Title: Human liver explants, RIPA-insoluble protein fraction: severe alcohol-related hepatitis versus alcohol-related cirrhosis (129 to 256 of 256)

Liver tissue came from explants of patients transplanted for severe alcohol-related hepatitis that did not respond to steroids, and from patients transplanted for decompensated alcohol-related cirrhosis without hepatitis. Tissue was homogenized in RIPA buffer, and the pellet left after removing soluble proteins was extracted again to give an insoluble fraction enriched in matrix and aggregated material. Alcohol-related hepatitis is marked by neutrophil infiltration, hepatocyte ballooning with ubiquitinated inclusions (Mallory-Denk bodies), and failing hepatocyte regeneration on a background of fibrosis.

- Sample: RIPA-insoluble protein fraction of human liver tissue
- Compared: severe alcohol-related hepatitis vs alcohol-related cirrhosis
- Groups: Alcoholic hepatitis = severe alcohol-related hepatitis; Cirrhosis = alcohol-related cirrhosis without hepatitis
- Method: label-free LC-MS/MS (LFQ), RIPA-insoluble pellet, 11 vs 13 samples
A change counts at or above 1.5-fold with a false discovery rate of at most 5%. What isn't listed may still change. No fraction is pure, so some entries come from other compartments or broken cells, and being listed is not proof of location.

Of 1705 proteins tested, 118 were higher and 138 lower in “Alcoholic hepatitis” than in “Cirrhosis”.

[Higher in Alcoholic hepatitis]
RNA-splicing ligase RtcB homolog (RTCB): 2.1x; Myoferlin (MYOF): 2.1x; Lysosome-associated membrane glycoprotein 1 (LAMP1): 2x; Apolipoprotein B-100 (APOB): 2x; Small ribosomal subunit protein eS1 (RPS3A): 2x; Large ribosomal subunit protein eL6 (RPL6): 2x; Echinoderm microtubule-associated protein-like 4 (EML4): 2x; Large ribosomal subunit protein eL34 (RPL34): 2x.
Glycine--tRNA ligase (GARS1): 2x; UMP-CMP kinase (CMPK1): 1.9x; 2-oxoglutarate dehydrogenase complex component E1 (OGDH): 1.9x; Polypyrimidine tract-binding protein 3 (PTBP3): 1.9x; Non-selective voltage-gated ion channel VDAC3 (VDAC3): 1.9x; V-type proton ATPase subunit B, brain isoform (ATP6V1B2): 1.9x; Gamma-interferon-inducible protein 16 (IFI16): 1.9x; Proteasome subunit beta type-10 (PSMB10): 1.9x.
Transcription factor p65 (RELA): 1.9x; 26S proteasome non-ATPase regulatory subunit 14 (PSMD14): 1.9x; Plastin-2 (LCP1): 1.9x; General vesicular transport factor p115 (USO1): 1.9x; Small ribosomal subunit protein eS6 (RPS6): 1.9x; Guanine nucleotide-binding protein G(I)/G(S)/G(T) subunit beta-2 (GNB2): 1.8x; Annexin A5 (ANXA5): 1.8x; Serine-threonine kinase receptor-associated protein (STRAP): 1.8x.
Laminin subunit alpha-2 (LAMA2): 1.8x; Ras-related protein Rab-10 (RAB10): 1.8x; Dolichyl-diphosphooligosaccharide--protein glycosyltransferase subunit STT3B (STT3B): 1.8x; Rho-related GTP-binding protein RhoG (RHOG): 1.8x; Guanine nucleotide-binding protein subunit beta-4 (GNB4): 1.8x; Proteasome subunit alpha type-5 (PSMA5): 1.8x; Pyruvate kinase PKM (PKM): 1.8x; Large ribosomal subunit protein uL5 (RPL11): 1.7x.
Adenylyl cyclase-associated protein 1 (CAP1): 1.7x; Cytoskeleton-associated protein 4 (CKAP4): 1.7x; Flotillin-1 (FLOT1): 1.7x; Malectin (MLEC): 1.7x; Na(+)/H(+) exchange regulatory cofactor NHE-RF1 (NHERF1): 1.7x; Cell division control protein 42 homolog (CDC42): 1.7x; Endoplasmic reticulum resident protein 44 (ERP44): 1.7x; Collagen alpha-1(XIV) chain (COL14A1): 1.7x.
Ras-related protein Rap-1b (RAP1B/RAP1BL): 1.7x; Carnitine O-palmitoyltransferase 1, liver isoform (CPT1A): 1.7x; 2-oxoglutarate dehydrogenase-like, mitochondrial (OGDHL): 1.7x; Ras-related protein Rap-1A (RAP1A): 1.7x; Guanine nucleotide-binding protein G(I)/G(S)/G(T) subunit beta-1 (GNB1): 1.7x; Non-selective voltage-gated ion channel VDAC1 (VDAC1): 1.7x; Elongation factor 1-beta (EEF1B2): 1.6x; Heterogeneous nuclear ribonucleoprotein A1 (HNRNPA1): 1.6x.
Cytoplasmic FMR1-interacting protein 1 (CYFIP1): 1.6x; Eukaryotic translation initiation factor 3 subunit I (EIF3I): 1.6x; Coatomer subunit alpha (COPA): 1.6x; Non-selective voltage-gated ion channel VDAC2 (VDAC2): 1.5x; ATP-dependent RNA helicase DDX3Y (DDX3Y): 1.5x; Septin-9 (SEPTIN9): 1.5x.

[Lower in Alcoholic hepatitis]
Catenin delta-1 (CTNND1): 2.4x; Sulfotransferase 1A2 (SULT1A2): 2.4x; ATP synthase peripheral stalk subunit OSCP, mitochondrial (ATP5PO): 2.3x; Liver carboxylesterase 1 (CES1): 2.3x; Sulfotransferase 2A1 (SULT2A1): 2.3x; Acyl-coenzyme A thioesterase 13 (ACOT13): 2.3x; Cytochrome P450 4F3 (CYP4F3): 2.3x; Very-long-chain (3R)-3-hydroxyacyl-CoA dehydratase 3 (HACD3): 2.3x; Glycine dehydrogenase (decarboxylating), mitochondrial (GLDC): 2.3x; Hydroxymethylglutaryl-CoA synthase, cytoplasmic (HMGCS1): 2.2x; Cytochrome b5 (CYB5A): 2.2x; Aldehyde dehydrogenase X, mitochondrial (ALDH1B1): 2.2x; Glycine amidinotransferase, mitochondrial (GATM): 2.2x; ADP-ribosylation factor 6 (ARF6): 2.2x; All-trans-retinol dehydrogenase [NAD(+)] ADH1B (ADH1B): 2.2x; Formimidoyltransferase-cyclodeaminase (FTCD): 2.2x; Phosphatidylethanolamine-binding protein 1 (PEBP1): 2.2x; Mitochondrial glutamate carrier 1 (SLC25A22): 2.2x; Enoyl-CoA delta isomerase 2 (ECI2): 2.2x; Dynein light chain 1, cytoplasmic (DYNLL1): 2.1x; F-actin-capping protein subunit alpha-2 (CAPZA2): 2.1x; Aldehyde dehydrogenase 1A1 (ALDH1A1): 2.1x; 3-hydroxyisobutyryl-CoA hydrolase, mitochondrial (HIBCH): 2x; Aldehyde dehydrogenase, mitochondrial (ALDH2): 2x; Electrogenic aspartate/glutamate antiporter SLC25A13, mitochondrial (SLC25A13): 2x; Retinol dehydrogenase 11 (RDH11): 2x; Fructose-bisphosphate aldolase B (ALDOB): 2x; Oxaloacetate tautomerase FAHD2A, mitochondrial (FAHD2A/FAHD2B): 2x.
Methylmalonate-semialdehyde/malonate-semialdehyde dehydrogenase [acylating], mitochondrial (ALDH6A1): 2x; Bifunctional 3'-phosphoadenosine 5'-phosphosulfate synthase 2 (PAPSS2): 2x; Coagulation factor IX (F9): 2x; Arginase-1 (ARG1): 1.9x; 3-mercaptopyruvate sulfurtransferase (MPST): 1.9x; Tubulin beta-4A chain (TUBB4A): 1.9x; Argininosuccinate lyase (ASL): 1.9x; Thiol S-methyltransferase TMT1B (TMT1B): 1.9x; ADP-ribosylation factor 4 (ARF4): 1.9x; Tubulin beta-4B chain (TUBB4B): 1.9x; Mitochondrial pyruvate carrier 1 (MPC1): 1.9x; ATP synthase peripheral stalk subunit d, mitochondrial (ATP5PD): 1.9x; Tubulin alpha-4A chain (TUBA4A): 1.9x; Tubulin alpha-1B chain (TUBA1B): 1.8x; ATP synthase F(1) complex subunit alpha, mitochondrial (ATP5F1A): 1.8x; Long-chain-fatty-acid--CoA ligase 1 (ACSL1): 1.8x; Carbamoyl-phosphate synthase [ammonia], mitochondrial (CPS1): 1.8x; Nucleoside diphosphate phosphatase ENTPD5 (ENTPD5): 1.8x; Tubulin beta-2A chain (TUBB2A): 1.8x; UDP-glucose 4-epimerase (GALE): 1.8x; Large ribosomal subunit protein eL27 (RPL27): 1.8x; 3-ketoacyl-CoA thiolase, peroxisomal (ACAA1): 1.8x; RNA-binding protein EWS (EWSR1): 1.8x; Desmin (DES): 1.8x; C-1-tetrahydrofolate synthase, cytoplasmic (MTHFD1): 1.8x; Multifunctional protein CAD (CAD): 1.7x; Mitochondrial carnitine/acylcarnitine carrier protein (SLC25A20): 1.7x; Alcohol dehydrogenase 1C (ADH1C): 1.7x.
Atlastin-3 (ATL3): 1.7x; Tubulin beta chain (TUBB): 1.7x; S-adenosylmethionine synthase isoform type-1 (MAT1A): 1.7x; Tubulin beta-6 chain (TUBB6): 1.7x; Integrin alpha-1 (ITGA1): 1.7x; Peroxiredoxin-6 (PRDX6): 1.7x; Glutamate dehydrogenase 1, mitochondrial (GLUD1/GLUD2): 1.7x; Peroxisomal trans-2-enoyl-CoA reductase (PECR): 1.6x; Tubulin alpha-1A chain (TUBA1A/TUBA3D/TUBA3C/…): 1.6x; Microsomal glutathione S-transferase 1 (MGST1): 1.6x; Acyl-coenzyme A synthetase ACSM2A, mitochondrial (ACSM2A): 1.6x; Carbonyl reductase [NADPH] 1 (CBR1): 1.6x; Acyl-coenzyme A synthetase ACSM2B, mitochondrial (ACSM2B): 1.6x; Tubulin alpha-1C chain (TUBA1C): 1.6x; Cystathionine gamma-lyase (CTH): 1.6x; Acetyl-CoA acetyltransferase, mitochondrial (ACAT1): 1.5x; Alpha-actinin-3 (ACTN3): 1.5x; ADP/ATP translocase 2 (SLC25A5): 1.5x.